== PIP4P1 – Type 1 phosphatidylinositol 4,5-bisphosphate 4-phosphatase in Homo sapiens [Q86T03] (entries 1 to 207 of 414) ==

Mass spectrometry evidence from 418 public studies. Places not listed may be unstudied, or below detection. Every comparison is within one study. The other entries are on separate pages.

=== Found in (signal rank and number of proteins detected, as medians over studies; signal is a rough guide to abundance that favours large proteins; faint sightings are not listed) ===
• 2-cell embryo — no. 1300 of 6100 (1 study)
• NCI-H660 cells — no. 1800 of 9500 (1 study)
• germinal vesicle oocytes — no. 1400 of 6000 (1 study)
• GP2d cells — no. 1600 of 6700 (1 study)
• adipose tissue mast cells — no. 1300 of 3000 (1 study)
• skin mast cells — no. 1300 of 2900 (1 study)
• myospheres — no. 1200 of 2500 (1 study)
• PEO1 cells — no. 1900 of 6300 (1 study)
• iPSC-derived midbrain dopaminergic neurons — no. 2100 of 6800 (2 studies, 2000 to 2200)
• organotypic epidermis — no. 2200 of 6700 (1 study)
• iPSC-derived macrophages — no. 1900 of 5300 (3 studies, 1500 to 3200)
• iPSC-derived dopaminergic neurons — no. 2500 of 8800 (1 study)
• glioma stem cells — no. 2300 of 7000 (3 studies, 2000 to 4500)
• blood platelets — no. 1600 of 3000 (2 studies, 1100 to 2000)
• OV231 cells — no. 2400 of 7200 (1 study)
• adipocytes — no. 1600 of 3000 (1 study)
• blood — no. 1700 of 3400 (1 study)
• microglia — no. 2600 of 7200 (1 study)
• sputum — no. 1600 of 2600 (1 study)
• WaGa cells (Homo sapiens with Merkel cell polyomavirus) — no. 2000 of 4000 (1 study)
• A549-ACE2 cells — no. 2400 of 5700 (1 study)
• retinal pigment epithelium — no. 2700 of 7100 (1 study)
• A549-ACE2 cells (Homo sapiens with Severe acute respiratory syndrome-related coronavirus) — no. 2400 of 5700 (1 study)
• peripheral blood AML blasts — no. 2400 of 5500 (1 study)
• dentate gyrus — no. 2300 of 4900 (1 study)
• dermal fibroblasts — no. 2500 of 5900 (5 studies, 1800 to 3600)
• A549-ACE2 cells (Homo sapiens with Severe acute respiratory syndrome coronavirus 2) — no. 2500 of 5700 (1 study)
• low-grade serous ovarian carcinoma cell lines — no. 2500 of 5500 (1 study)
• MV4-11 cells — no. 2900 of 7400 (3 studies, 2500 to 3600)
• LM2 cells — no. 2900 of 7400 (1 study)
• neural stem cells — no. 3100 of 8400 (2 studies, 2800 to 3500)
• blood outgrowth endothelial cells — no. 3100 of 8300 (1 study)
• temporal lobe — no. 2100 of 3800 (1 study)
• LM3 cells — no. 2600 of 5300 (1 study)
• iPSC-derived neurons — no. 3100 of 7500 (4 studies, 2000 to 3600)
• HepAD38 cells — no. 2400 of 4400 (1 study)
• iris — no. 1900 of 2800 (1 study)
• BE(2)-C cells — no. 3100 of 7400 (1 study)
• SW1463 cells — no. 3300 of 8600 (1 study)
• neutrophils — no. 2000 of 3000 (1 study)
• cerebral organoids — no. 3100 of 7200 (4 studies, 2300 to 3200)
• neurons — no. 2700 of 5800 (1 study)
• OVCAR-3 cells — no. 3400 of 8700 (2 studies, 2600 to 4100)
• glioblastoma cells — no. 3400 of 8700 (2 studies)
• HFF-1 cells — no. 2300 of 4000 (1 study)
• HK-2 cells (Homo sapiens with Severe acute respiratory syndrome coronavirus 2) — no. 2400 of 4300 (1 study)
• U-87 MG cells — no. 3300 of 7900 (2 studies, 1900 to 4600)
• GSC456 glioblastoma stem cells — no. 3100 of 7000 (1 study)
• THP-1 macrophages — no. 2800 of 5500 (5 studies, 1300 to 4100)
• H4 cells — no. 2700 of 5100 (1 study)
• fibroblasts (Homo sapiens with human cytomegalovirus) — no. 3000 of 6600 (1 study)
• iPSC-derived astrocytes — no. 3100 of 6800 (4 studies, 2200 to 4400)
• neural progenitor cells — no. 3100 of 6700 (2 studies, 2800 to 3300)
• cardiac microtissue — no. 2200 of 3300 (1 study)
• macrophages — no. 2300 of 3900 (1 study)
• DLD-1 cells — no. 3600 of 9300 (2 studies, 3100 to 4200)
• U2OS cells — no. 3100 of 6700 (5 studies, 2700 to 5900)
• LS174T cells — no. 3000 of 6000 (1 study)
• skin tumor — no. 3100 of 6500 (1 study)
• liver endothelial cells — no. 3500 of 8400 (1 study)
• 1321N1 cells — no. 4000 of 11000 (1 study)
• Ishikawa cells — no. 3200 of 6800 (1 study)
• double-positive cells — no. 3000 of 5800 (1 study)
• liver — no. 3100 of 6300 (4 studies, 2300 to 5200)
• kidney endothelial cells — no. 3600 of 8500 (1 study)
• HT-29 cells — no. 3600 of 8300 (4 studies, 930 to 4700)
• 3D bone model — no. 2300 of 3300 (1 study)
• thoracic aorta — no. 3300 of 6800 (1 study)
• CD8+ CAR-T cells — no. 3200 of 6400 (1 study)
• Huh7 cells — no. 3500 of 7600 (7 studies, 2100 to 4300)
• lung endothelial cells — no. 3700 of 8500 (1 study)
• PC-3 cells — no. 3400 of 7200 (6 studies, 2400 to 5000)
• VL-17A cells — no. 3100 of 6100 (1 study)
• CD4+ T cells — no. 3500 of 7700 (2 studies, 2600 to 4500)
• iPSC-derived neural cells — no. 3700 of 8300 (1 study)
• A549-hACE2 cells — no. 3300 of 6700 (1 study)
• monocyte-derived macrophages — no. 3100 of 5700 (6 studies, 1800 to 4100)
• cardiac endothelial cells — no. 3700 of 8400 (1 study)
• AMO-1 cells — no. 3000 of 5300 (1 study)
• Huh7 cells (Homo sapiens with Severe acute respiratory syndrome coronavirus 2) — no. 3600 of 7600 (1 study)
• MEG-01 cells — no. 3500 of 7300 (2 studies, 1800 to 5100)
• cervical squamous cell carcinoma cells — no. 3300 of 6300 (1 study)
• hepatic stellate cells — no. 3300 of 6400 (1 study)
• blood neutrophils — no. 2500 of 3800 (7 studies, 1100 to 3200)
• Ewing sarcoma cells — no. 3500 of 7300 (1 study)
• induced neurons — no. 3400 of 6900 (4 studies, 2200 to 3900)
• A549-hACE2 cells (Homo sapiens with Severe acute respiratory syndrome coronavirus 2) — no. 3400 of 6700 (1 study)
• iPSC-derived midbrain progenitor cells — no. 3400 of 6700 (1 study)
• LX-2 cells — no. 3600 of 7300 (2 studies, 2700 to 4400)
• skin organoid epidermis — no. 3500 of 7100 (1 study)
• diffuse intrinsic pontine glioma cells — no. 2600 of 3800 (1 study)
• MFM223 and MDA-MB-231 cells — no. 3500 of 6900 (1 study)
• iPSC-derived endothelial cells — no. 3500 of 6700 (1 study)
• proximal tubular epithelial cells — no. 3400 of 6400 (1 study)
• HUVEC — no. 3900 of 8500 (3 studies, 3700 to 4600)
• iPSC-derived neuronal cells — no. 3700 of 7600 (1 study)
• SW480 cells — no. 3900 of 8500 (3 studies, 3900 to 5600)
• prostate cancer organoids — no. 3600 of 7100 (1 study)
• aortic endothelial cells — no. 4000 of 8600 (1 study)
• patient-derived tumoroids — no. 3500 of 6600 (1 study)
• cortical organoids — no. 3200 of 5500 (2 studies, 3100 to 3200)
• iPSC-derived microglia — no. 3500 of 6700 (2 studies, 2700 to 4400)
• MKL-1 cells (Homo sapiens with Merkel cell polyomavirus) — no. 2700 of 3900 (1 study)
• valve interstitial cells — no. 3800 of 7600 (1 study)
• leukemic stem/progenitor cells — no. 3800 of 7800 (1 study)
• PSN1 cells — no. 4100 of 8900 (1 study)
• heart — no. 2900 of 4400 (1 study)
• MIA PaCa-2 cells — no. 3700 of 7400 (2 studies, 3400 to 4100)
• T cells — no. 2800 of 4000 (1 study)
• LS180 cells — no. 4500 of 11000 (1 study)
• HepG2 cells — no. 3800 of 7700 (13 studies, middle half 2900 to 4000)
• tonsil — no. 3100 of 5000 (1 study)
• IMR-90 cells — no. 3800 of 7500 (1 study)
• intestinal organoid monolayers (Homo sapiens with microbial community) — no. 3500 of 6300 (1 study)
• TEX cells — no. 3600 of 6800 (1 study)
• 293T cells (Homo sapiens with Severe acute respiratory syndrome coronavirus 2) — no. 3800 of 7600 (1 study)
• AGS cells — no. 3600 of 6500 (2 studies, 3000 to 4100)
• MDA-MB-231 cells — no. 3800 of 7300 (8 studies, middle half 3300 to 4400)
• A549 cells (Homo sapiens with Human adenovirus C serotype 5) — no. 3300 of 5600 (1 study)
• NCI-H292 cells — no. 3400 of 6000 (1 study)
• prostate cancer cells — no. 4400 of 9600 (1 study)
• skin fibroblasts — no. 3800 of 7300 (2 studies, 2100 to 5600)
• intermediate monocytes — no. 2900 of 4100 (1 study)
• Merkel cell carcinoma xenograft tumor (Homo sapiens with Mus musculus) — no. 4600 of 11000 (1 study)
• 293T cells — no. 3900 of 7600 (1 study)
• HEK293T cells — no. 3800 of 7100 (15 studies, middle half 3000 to 4500)
• Panc 10.05 cells — no. 3300 of 5500 (1 study)
• gingival fibroblasts (Homo sapiens with Human alphaherpesvirus 1) — no. 3300 of 5200 (1 study)
• H9 embryonic stem cells — no. 3100 of 4600 (1 study)
• KM12 cells — no. 3700 of 6700 (1 study)
• A549 cells — no. 3700 of 6500 (13 studies, middle half 3500 to 4400)
• MCF10A cells — no. 4000 of 7800 (2 studies, 3700 to 4400)
• SK-N-BE(2) cells — no. 3700 of 6600 (2 studies)
• NCI-H2030 cells — no. 3700 of 6500 (2 studies, 2600 to 4800)
• DAOY cells — no. 3800 of 7000 (1 study)
• Jurkat cells — no. 4000 of 7500 (5 studies, 3700 to 5000)
• WM239A cells — no. 3900 of 7200 (1 study)
• COR-L24 cells — no. 4200 of 8500 (1 study)
• CA1 region of hippocampus — no. 3400 of 5300 (1 study)
• HMy2.C1R cells — no. 4100 of 7700 (1 study)
• pluripotent stem cells — no. 3500 of 5600 (1 study)
• renal proximal tubular epithelial cells (Homo sapiens with BK polyomavirus) — no. 3700 of 6400 (1 study)
• iPSC-derived retinal pigment epithelium — no. 4000 of 7600 (1 study)
• A549 cells (Homo sapiens with Simian adenovirus Y25 with Severe acute respiratory syndrome coronavirus 2) — no. 3700 of 6400 (1 study)
• breast tumor — no. 3200 of 4600 (1 study)
• BT-549 cells — no. 4000 of 7200 (2 studies, 3900 to 4100)
• iPSC-derived cardiomyocytes — no. 3800 of 6500 (3 studies, 3200 to 3900)
• HEL cells — no. 3500 of 5500 (1 study)
• LNCaP cells — no. 3700 of 6400 (4 studies, 2300 to 4000)
• brain endothelial cells — no. 4300 of 8500 (1 study)
• colorectal tumor — no. 4200 of 8000 (2 studies, 2900 to 5500)
• trophectoderm-like cells — no. 4400 of 8600 (1 study)
• peripheral blood leukemia cells — no. 3500 of 5600 (3 studies, 2500 to 3900)
• HEK293 cells — no. 4000 of 7200 (22 studies, middle half 3200 to 4800)
• SaOS-2 cells — no. 3500 of 5400 (2 studies, 2600 to 4400)
• HAP1 cells — no. 4000 of 7100 (7 studies, 3300 to 5400)
• THP-1 cells (Homo sapiens with Semliki Forest virus) — no. 3300 of 4900 (1 study)
• hippocampus — no. 3400 of 5300 (1 study)
• Hep3B2.1-7 cells — no. 3800 of 6600 (1 study)
• N/TERT-1 keratinocytes — no. 3900 of 6900 (1 study)
• osteoblasts — no. 4000 of 7100 (1 study)
• HPAF-II cells — no. 3300 of 4900 (1 study)
• THP-1 macrophages (Homo sapiens with Vaccinia virus) — no. 4000 of 7200 (1 study)
• SH-SY5Y cells — no. 4400 of 8400 (7 studies, 2300 to 5700)
• OV81.2 cells — no. 4100 of 7200 (1 study)
• AC16 cells — no. 3900 of 6500 (2 studies, 3500 to 4200)
• renal proximal tubular epithelial cells — no. 3800 of 6400 (1 study)
• granulosa cells — no. 3600 of 5700 (1 study)
• THP-1 cells — no. 3500 of 5300 (2 studies, 3100 to 4000)
• CaOV3 cells — no. 3400 of 5000 (1 study)
• A549 cells (Homo sapiens with Influenza A virus) — no. 4500 of 8600 (3 studies, 3300 to 5300)
• cultured adipocytes — no. 3700 of 6000 (1 study)
• brain organoids (Homo sapiens with Oropouche virus) — no. 3500 of 5200 (1 study)
• naive T cells — no. 3600 of 5400 (1 study)
• mesenchymal stem cells — no. 4000 of 6800 (3 studies, 1900 to 4500)
• embryonic stem cells — no. 4600 of 9000 (3 studies, 2900 to 5700)
• ovarian tumor — no. 4400 of 8100 (2 studies, 4000 to 4900)
• 22Rv1 cells — no. 3900 of 6300 (2 studies, 3700 to 4100)
• MDA-MB-468 cells — no. 5100 of 11000 (1 study)
• mobilized peripheral blood CD34+ cells — no. 4500 of 8300 (1 study)
• Flp-In T-REx 293 cells — no. 4500 of 8300 (1 study)
• fibroblasts (Homo sapiens with Human betaherpesvirus 5) — no. 4100 of 6900 (1 study)
• memory T cells — no. 3700 of 5500 (1 study)
• QBI-293 cells — no. 4200 of 7000 (1 study)
• jejunal enterocytes — no. 4000 of 6200 (1 study)
• foreskin fibroblasts — no. 4300 of 7200 (1 study)
• liver metastasis — no. 4300 of 7000 (1 study)
• MD55A3 cells — no. 4500 of 7700 (1 study)
• SNU-423 cells — no. 4100 of 6600 (1 study)
• HPAC cells — no. 4000 of 6100 (1 study)
• SK-N-BE(2) cells (Homo sapiens with Human alphaherpesvirus 3) — no. 3800 of 5600 (1 study)
• enteroids — no. 4100 of 6300 (1 study)
• GAMG cells — no. 4200 of 6600 (1 study)
• U937 cells — no. 4500 of 7300 (1 study)
• articular chondrocytes — no. 4500 of 7200 (1 study)
• A673 cells — no. 4200 of 6300 (1 study)
• gastric cancer cell lines — no. 4600 of 7500 (1 study)
• HL-60 cells — no. 4000 of 5700 (1 study)
• liver sinusoidal endothelial cells — no. 4400 of 6800 (1 study)
• telencephalic organoids — no. 4100 of 5900 (1 study)
• HFFF-TERT fibroblasts (Homo sapiens with Human betaherpesvirus 5) — no. 4400 of 7000 (2 studies, 3800 to 5100)
• SK-MEL-28 cells — no. 5500 of 11000 (1 study)
• ovarian clear cell carcinoma cells — no. 4200 of 6100 (1 study)
• induced hepatocytes — no. 4100 of 5900 (1 study)
• induced pluripotent stem cells — no. 4700 of 7900 (9 studies, middle half 4300 to 4900)
• lentoid bodies — no. 5000 of 8700 (1 study)
• embryoid bodies — no. 4600 of 7200 (1 study)